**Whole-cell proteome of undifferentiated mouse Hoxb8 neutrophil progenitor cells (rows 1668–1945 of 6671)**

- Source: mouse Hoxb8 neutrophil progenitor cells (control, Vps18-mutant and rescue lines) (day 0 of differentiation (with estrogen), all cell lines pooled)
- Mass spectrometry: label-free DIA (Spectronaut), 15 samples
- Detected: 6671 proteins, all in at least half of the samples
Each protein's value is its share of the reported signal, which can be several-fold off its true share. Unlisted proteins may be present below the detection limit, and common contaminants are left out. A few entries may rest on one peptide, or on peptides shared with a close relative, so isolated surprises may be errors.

Rtcb (RNA-splicing ligase RtcB homolog): 84 ppm; Edc3 (Enhancer of mRNA-decapping protein 3): 84 ppm; Dcaf13 (DDB1- and CUL4-associated factor 13): 84 ppm; Slc7a6 (Y+L amino acid transporter 2): 83 ppm; Glg1 (Golgi apparatus protein 1): 83 ppm; Cast (Calpastatin): 83 ppm; Dock10 (Dedicator of cytokinesis protein 10): 83 ppm; Cyba (Cytochrome b-245 light chain): 83 ppm; Usp10 (Ubiquitin carboxyl-terminal hydrolase 10): 83 ppm; Tes (Testin): 83 ppm; Lxn (Latexin): 83 ppm; Mtdh (Protein LYRIC): 83 ppm; Prim1 (DNA primase small subunit): 83 ppm; Sms (Spermine synthase): 83 ppm; H1-0 (Histone H1.0): 83 ppm; Wdr77 (Methylosome protein WDR77): 83 ppm; Tmed4 (Transmembrane emp24 domain-containing protein 4): 82 ppm; Trnt1 (CCA tRNA nucleotidyltransferase 1, mitochondrial): 82 ppm; Ciao2b (Cytosolic iron-sulfur assembly component 2B): 82 ppm; Ap2s1 (AP-2 complex subunit sigma): 82 ppm; Exosc6 (Exosome complex component MTR3): 82 ppm; Naa10 (N-alpha-acetyltransferase 10): 82 ppm; Ap2m1 (AP-2 complex subunit mu): 82 ppm; Cops8 (COP9 signalosome complex subunit 8): 82 ppm; Akap8 (A-kinase anchor protein 8): 82 ppm; Hexa (Beta-hexosaminidase subunit alpha): 82 ppm; Kpna4 (Importin subunit alpha-3): 82 ppm; Srp9 (Signal recognition particle 9 kDa protein): 82 ppm, seen in 14 of 15.
Agps (Alkyldihydroxyacetonephosphate synthase, peroxisomal): 81 ppm; Zpr1 (Zinc finger protein ZPR1): 81 ppm; Tfg (TFG protein): 81 ppm; Mbd3 (Methyl-CpG-binding domain protein 3): 81 ppm; Pccb (Propionyl-CoA carboxylase beta chain, mitochondrial): 81 ppm; Uba6 (Ubiquitin-like modifier-activating enzyme 6): 81 ppm; Rab1a (Ras-related protein Rab-1A): 81 ppm; Rrp7a (Ribosomal RNA-processing protein 7 homolog A): 81 ppm; Slc7a1 (High affinity cationic amino acid transporter 1): 81 ppm; Ankhd1 (Ankyrin repeat and KH domain-containing 1): 81 ppm; Acad9 (Complex I assembly factor ACAD9, mitochondrial): 81 ppm; Swap70 (Switch-associated protein 70): 80 ppm; Anxa4 (Annexin A4): 80 ppm; Mrpl3 (Large ribosomal subunit protein uL3m): 80 ppm; Aatf (Protein AATF): 80 ppm; Atxn10 (Ataxin-10): 80 ppm; Fads2 (Acyl-CoA 6-desaturase): 80 ppm; Hpcal1 (Hippocalcin-like protein 1): 80 ppm; Nxf1 (Nuclear RNA export factor 1): 80 ppm; Babam1 (BRISC and BRCA1-A complex member 1): 80 ppm; Golga3 (Golgin subfamily A member 3): 80 ppm; Emc7 (Endoplasmic reticulum membrane protein complex subunit 7): 80 ppm; Decr1 (2,4-dienoyl-CoA reductase [(3E)-enoyl-CoA-producing], mitochondrial): 80 ppm; Bag2 (BAG family molecular chaperone regulator 2): 80 ppm; Itga4 (Integrin alpha-4): 80 ppm; Rab44 (Ras-related protein Rab-44): 80 ppm; Yars2 (Tyrosine--tRNA ligase, mitochondrial): 80 ppm; Mrpl24 (Large ribosomal subunit protein uL24m): 80 ppm.
Pclaf (PCNA-associated factor): 80 ppm; Rdh11 (Retinol dehydrogenase 11): 80 ppm; Rbm38 (RNA-binding protein 38): 80 ppm; Pold2 (DNA polymerase delta subunit 2): 80 ppm; Pycr3 (Pyrroline-5-carboxylate reductase 3): 79 ppm; Mrps27 (Small ribosomal subunit protein mS27): 79 ppm; Polr2a (DNA-directed RNA polymerase II subunit RPB1): 79 ppm; Vamp3 (Vesicle-associated membrane protein 3): 79 ppm; Tm9sf3 (Transmembrane 9 superfamily member 3): 79 ppm; Sdhc (Succinate dehydrogenase cytochrome b560 subunit, mitochondrial): 79 ppm, seen in 14 of 15; Frg1 (Protein FRG1): 79 ppm; Nos1ap (Carboxyl-terminal PDZ ligand of neuronal nitric oxide synthase protein): 79 ppm; Kpna3 (Importin subunit alpha-4): 79 ppm; Cd2bp2 (CD2 antigen cytoplasmic tail-binding protein 2): 79 ppm; Acaca (Acetyl-CoA carboxylase 1): 79 ppm; Elp3 (Elongator complex protein 3): 79 ppm; mt-Co3 (Cytochrome c oxidase subunit 3): 79 ppm; Cdk11b (Cyclin-dependent kinase 11B): 79 ppm; Stat1 (Signal transducer and activator of transcription): 79 ppm; Scly (Selenocysteine lyase): 79 ppm; Pik3ap1 (Phosphoinositide 3-kinase adapter protein 1): 79 ppm; Acsl5 (Long-chain-fatty-acid--CoA ligase 5): 79 ppm; Gemin5 (Gem-associated protein 5): 79 ppm; Slc35a4 (Probable UDP-sugar transporter protein SLC35A4): 78 ppm; Uqcc2 (Ubiquinol-cytochrome c reductase complex assembly factor 2): 78 ppm; Utp15 (U3 small nucleolar RNA-associated protein 15 homolog): 78 ppm; Ciapin1 (Anamorsin): 78 ppm; Pon2 (Serum paraoxonase/arylesterase 2): 78 ppm.
Sgta (Small glutamine-rich tetratricopeptide repeat-containing protein alpha): 78 ppm; Rab8a (Ras-related protein Rab-8A): 78 ppm; Mtarc2 (Mitochondrial amidoxime reducing component 2): 78 ppm; Hint2 (Adenosine 5'-monophosphoramidase HINT2): 78 ppm; Pgrmc2 (Membrane-associated progesterone receptor component 2): 78 ppm; Abca6 (ATP-binding cassette sub-family A member 6): 78 ppm; Vbp1 (Prefoldin subunit 3): 78 ppm; Mia3 (Transport and Golgi organization protein 1 homolog): 78 ppm; Xpo7 (Exportin-7): 78 ppm; Dctpp1 (dCTP pyrophosphatase 1): 78 ppm; Slc25a12 (Electrogenic aspartate/glutamate antiporter SLC25A12, mitochondrial): 78 ppm; Ndufs5 (NADH dehydrogenase [ubiquinone] iron-sulfur protein 5): 78 ppm; Cpsf1 (Cleavage and polyadenylation specificity factor subunit 1): 77 ppm; Snrnp40 (U5 small nuclear ribonucleoprotein 40 kDa protein): 77 ppm; Ralb (Ras-related protein Ral-B): 77 ppm; Pla2g15 (Lysosomal phospholipase A and acyltransferase): 77 ppm; Wipf1 (WAS/WASL-interacting protein family member 1): 77 ppm; Wdr33 (pre-mRNA 3' end processing protein WDR33): 77 ppm; Tram1 (Translocating chain-associated membrane protein 1): 77 ppm; Czib (CXXC motif containing zinc binding protein): 77 ppm; Cyb5a (Cytochrome b5): 77 ppm; Uso1 (General vesicular transport factor p115): 77 ppm; Mgl2 (Macrophage galactose N-acetyl-galactosamine specific lectin 2): 77 ppm; Eif2b4 (Translation initiation factor eIF2B subunit delta): 77 ppm; Nifk (MKI67 FHA domain-interacting nucleolar phosphoprotein): 77 ppm; Cdh23 (Cadherin-23): 77 ppm; Emc8 (ER membrane protein complex subunit 8): 77 ppm; Txlna (Alpha-taxilin): 77 ppm.
Ndufv3 (NADH dehydrogenase [ubiquinone] flavoprotein 3, mitochondrial): 77 ppm; Nup214 (Nuclear pore complex protein Nup214): 77 ppm; Snrpf (Small nuclear ribonucleoprotein F): 77 ppm; Parvg (Gamma-parvin): 77 ppm; Nup35 (Nucleoporin NUP35): 77 ppm; Baz1a (Bromodomain adjacent to zinc finger domain protein 1A): 77 ppm; Ado (2-aminoethanethiol dioxygenase): 77 ppm; Ncoa3 (Nuclear receptor coactivator 3): 77 ppm; Scrib (Protein scribble homolog): 77 ppm; Ddx56 (Probable ATP-dependent RNA helicase DDX56): 76 ppm; Msto1 (Protein misato homolog 1): 76 ppm; Got1 (Aspartate aminotransferase, cytoplasmic): 76 ppm; Stap1 (Signal-transducing adaptor protein 1): 76 ppm; Clptm1 (Putative lipid scramblase CLPTM1): 76 ppm; Abcd1 (ATP-binding cassette sub-family D member 1): 76 ppm; Larp7 (La-related protein 7): 76 ppm; Gca (Grancalcin): 76 ppm; Arhgap45 (Rho GTPase-activating protein 45): 76 ppm; Prrc2a (Protein PRRC2A): 76 ppm; Asrgl1 (Isoaspartyl peptidase/L-asparaginase): 76 ppm; Man2b2 (Epididymis-specific alpha-mannosidase): 76 ppm; Ppp2r5c (Serine/threonine-protein phosphatase 2A 56 kDa regulatory subunit gamma isoform): 76 ppm; Taok3 (Serine/threonine-protein kinase TAO3): 76 ppm; Ptpn1 (Tyrosine-protein phosphatase non-receptor type 1): 76 ppm; Rassf2 (Ras association domain-containing protein 2): 76 ppm; Zap70 (Tyrosine-protein kinase ZAP-70): 76 ppm; Cars1 (Cysteine--tRNA ligase, cytoplasmic): 76 ppm; Dynlrb1 (Dynein light chain roadblock-type 1): 76 ppm.
Pmm1 (Phosphomannomutase 1): 76 ppm; Apbb1ip (Amyloid beta A4 precursor protein-binding family B member 1-interacting protein): 75 ppm; Chaf1b (Chromatin assembly factor 1 subunit B): 75 ppm; Nup160 (Nuclear pore complex protein Nup160): 75 ppm; Casp1 (Caspase-1): 75 ppm; Kct2 (Keratinocyte-associated transmembrane protein 2): 75 ppm, seen in 14 of 15; Gmppb (Mannose-1-phosphate guanylyltransferase catalytic subunit beta): 75 ppm; Xylt1 (Xylosyltransferase 1): 75 ppm; Ipo9 (Importin-9): 75 ppm; Sbds (Ribosome maturation protein SBDS): 75 ppm; Gtf2f1 (General transcription factor IIF subunit 1): 75 ppm; Steap3 (Metalloreductase STEAP3): 75 ppm; Rela (Transcription factor p65): 75 ppm; Sin3a (Paired amphipathic helix protein Sin3a): 74 ppm; Tsr2 (Pre-rRNA-processing protein TSR2 homolog): 74 ppm; Tmem14c (Transmembrane protein 14C): 74 ppm; Ecsit (Evolutionarily conserved signaling intermediate in Toll pathway, mitochondrial): 74 ppm; Pcca (Propionyl-CoA carboxylase alpha chain, mitochondrial): 74 ppm; Gfus (GDP-L-fucose synthase): 74 ppm; Myg1 (MYG1 exonuclease): 74 ppm; Stk26 (Serine/threonine-protein kinase 26): 74 ppm; Timm10 (Mitochondrial import inner membrane translocase subunit Tim10): 74 ppm; Ccdc86 (Coiled-coil domain-containing protein 86): 74 ppm; Cdc123 (Translation initiation factor eIF2 assembly protein): 74 ppm; Faf1 (FAS-associated factor 1): 74 ppm; Nrf1 (Nrf1 protein): 74 ppm; Vps26b (Vacuolar protein sorting-associated protein 26B): 73 ppm; Tktl2 (Transketolase-like protein 2): 73 ppm.
Rfc1 (Replication factor C subunit 1): 73 ppm; Epx (Eosinophil peroxidase): 73 ppm, seen in 14 of 15; Thyn1 (Thymocyte nuclear protein 1): 73 ppm; Atp6v0a1 (V-type proton ATPase 116 kDa subunit a 1): 73 ppm; Hsd17b11 (Estradiol 17-beta-dehydrogenase 11): 73 ppm; Spen (Msx2-interacting protein): 73 ppm; Nsdhl (Sterol-4-alpha-carboxylate 3-dehydrogenase, decarboxylating): 73 ppm; Cep131 (Centrosomal protein of 131 kDa): 73 ppm; Camk1 (Calcium/calmodulin-dependent protein kinase type 1): 73 ppm; Sptlc1 (Serine palmitoyltransferase 1): 73 ppm; Osbp (Oxysterol-binding protein 1): 73 ppm; Aldh4a1 (Delta-1-pyrroline-5-carboxylate dehydrogenase, mitochondrial): 73 ppm; Pnpo (Pyridoxine-5'-phosphate oxidase): 73 ppm; Mrpl37 (Large ribosomal subunit protein mL37): 73 ppm; Tap1 (Antigen peptide transporter 1): 73 ppm; Pef1 (Peflin): 73 ppm; Supt5h (Transcription elongation factor SPT5): 73 ppm; Comtd1 (Catechol O-methyltransferase domain-containing protein 1): 73 ppm; Lypla2 (Acyl-protein thioesterase 2): 73 ppm; Gla (Alpha-galactosidase A): 73 ppm; Ssu72 (RNA polymerase II subunit A C-terminal domain phosphatase SSU72): 73 ppm; Trip12 (E3 ubiquitin-protein ligase TRIP12): 73 ppm; Ctnnbl1 (Beta-catenin-like protein 1): 73 ppm; Atp13a1 (Endoplasmic reticulum transmembrane helix translocase): 73 ppm; Cpsf3 (Cleavage and polyadenylation specificity factor subunit 3): 73 ppm; Sec62 (Translocation protein SEC62): 72 ppm; Rrm2 (Ribonucleoside-diphosphate reductase subunit M2): 72 ppm; Afg3l2 (Mitochondrial inner membrane m-AAA protease component AFG3L2): 72 ppm.
Fhl3 (Four and a half LIM domains protein 3): 72 ppm; Ckap4 (Cytoskeleton-associated protein 4): 72 ppm; Tmed7 (Transmembrane p24-trafficking protein 7): 72 ppm; Adss2 (Adenylosuccinate synthetase isozyme 2): 72 ppm; Dhcr24 (Delta(24)-sterol reductase): 72 ppm; Sec23a (Protein transport protein Sec23A): 72 ppm; Chmp1b2 (Charged multivesicular body protein 1B2): 72 ppm; Rbm28 (RNA-binding protein 28): 72 ppm; Bbx (HMG box transcription factor BBX): 72 ppm; Shc1 (SHC-transforming protein 1): 72 ppm; Ranbp3 (Ran-binding protein 3): 72 ppm; Xab2 (Pre-mRNA-splicing factor SYF1): 72 ppm; Plcb2 (1-phosphatidylinositol 4,5-bisphosphate phosphodiesterase beta-2): 72 ppm; Utp18 (U3 small nucleolar RNA-associated protein 18 homolog): 72 ppm; Cops6 (COP9 signalosome complex subunit 6): 72 ppm; Dap3 (Small ribosomal subunit protein mS29): 72 ppm; Drg2 (Developmentally-regulated GTP-binding protein 2): 72 ppm; Eif4ebp1 (Eukaryotic translation initiation factor 4E-binding protein 1): 72 ppm, seen in 14 of 15; Capg (Capping protein (Actin filament), gelsolin-like): 72 ppm; Ftsj3 (pre-rRNA 2'-O-ribose RNA methyltransferase FTSJ3): 72 ppm; Usp19 (Ubiquitin carboxyl-terminal hydrolase 19): 72 ppm; Aqr (RNA helicase aquarius): 72 ppm; Phf20l1 (PHD finger protein 20-like protein 1): 72 ppm; Wdr44 (WD repeat-containing protein 44): 71 ppm; Osgep (Probable tRNA N6-adenosine threonylcarbamoyltransferase): 71 ppm; Mtx2 (Metaxin-2): 71 ppm; Erlin2 (Erlin-2): 71 ppm; Scfd1 (Sec1 family domain-containing protein 1): 71 ppm.
Fam50a (Protein FAM50A): 71 ppm; Aaas (Aladin): 71 ppm; Pofut1 (GDP-fucose protein O-fucosyltransferase 1): 71 ppm; Tp53rkb (EKC/KEOPS complex subunit Tp53rkb): 71 ppm; Acot9 (Acyl-coenzyme A thioesterase 9, mitochondrial): 71 ppm; Bcas2 (Pre-mRNA-splicing factor SPF27): 71 ppm; Bst2 (Bone marrow stromal antigen 2): 71 ppm; Rrp9 (U3 small nucleolar RNA-interacting protein 2): 71 ppm; Irak3 (Interleukin-1 receptor-associated kinase 3): 71 ppm; Tubb2b (Tubulin beta-2B chain): 71 ppm; Napg (Gamma-soluble NSF attachment protein): 71 ppm; Emc6 (ER membrane protein complex subunit 6): 71 ppm; Ndufb5 (NADH dehydrogenase [ubiquinone] 1 beta subcomplex subunit 5, mitochondrial): 71 ppm; Zw10 (Centromere/kinetochore protein zw10 homolog): 71 ppm; Ndufb10 (NADH dehydrogenase [ubiquinone] 1 beta subcomplex subunit 10): 71 ppm; Trmt6 (tRNA (adenine(58)-N(1))-methyltransferase non-catalytic subunit TRM6): 71 ppm; Tmem165 (Putative divalent cation/proton antiporter TMEM165): 71 ppm; Drap1 (Dr1-associated corepressor): 70 ppm; Arpc5l (Actin-related protein 2/3 complex subunit 5-like protein): 70 ppm; Arhgap15 (Rho GTPase-activating protein 15): 70 ppm; Sars2 (Serine--tRNA ligase, mitochondrial): 70 ppm; Tbl3 (Transducin beta-like protein 3): 70 ppm; Arhgap25 (Rho GTPase-activating protein 25): 70 ppm; Eef1e1 (Eukaryotic translation elongation factor 1 epsilon-1): 70 ppm; Tmem30a (Cell cycle control protein 50A): 70 ppm; Plaa (Phospholipase A-2-activating protein): 70 ppm; Tubg1 (Tubulin gamma-1 chain): 70 ppm; Cisd1 (CDGSH iron-sulfur domain-containing protein 1): 70 ppm.
Ddi2 (Protein DDI1 homolog 2): 70 ppm; Asf1b (Histone chaperone ASF1B): 70 ppm; Ap1b1 (AP-1 complex subunit beta-1): 70 ppm; Mepce (7SK snRNA methylphosphate capping enzyme): 69 ppm; Thoc2 (THO complex subunit 2): 69 ppm; Cfdp1 (Craniofacial development protein 1): 69 ppm; Heatr3 (HEAT repeat-containing protein 3): 69 ppm; Wdr75 (WD repeat-containing protein 75): 69 ppm; Pih1d1 (PIH1 domain-containing protein 1): 69 ppm; Sec11c (Signal peptidase complex catalytic subunit SEC11C): 69 ppm; Atp6v1c1 (V-type proton ATPase subunit C 1): 69 ppm; Hibch (3-hydroxyisobutyryl-CoA hydrolase, mitochondrial): 69 ppm; Tbrg4 (FAST kinase domain-containing protein 4): 69 ppm; Mrpl14 (Large ribosomal subunit protein uL14m): 69 ppm; Fn1 (Fibronectin): 69 ppm; Ptpmt1 (Phosphatidylglycerophosphatase and protein-tyrosine phosphatase 1): 69 ppm; Wdr46 (WD repeat-containing protein 46): 69 ppm; Mrpl15 (Large ribosomal subunit protein uL15m): 69 ppm; Rab35 (Ras-related protein Rab-35): 69 ppm; Vmp1 (Vacuole membrane protein 1): 69 ppm; Mrps15 (Small ribosomal subunit protein uS15m): 69 ppm; Rrs1 (Ribosome biogenesis regulatory protein homolog): 69 ppm; Cnrip1 (CB1 cannabinoid receptor-interacting protein 1): 69 ppm; Nploc4 (Nuclear protein localization protein 4 homolog): 69 ppm; Map2k1 (Dual specificity mitogen-activated protein kinase kinase 1): 69 ppm; Stub1 (E3 ubiquitin-protein ligase CHIP): 68 ppm.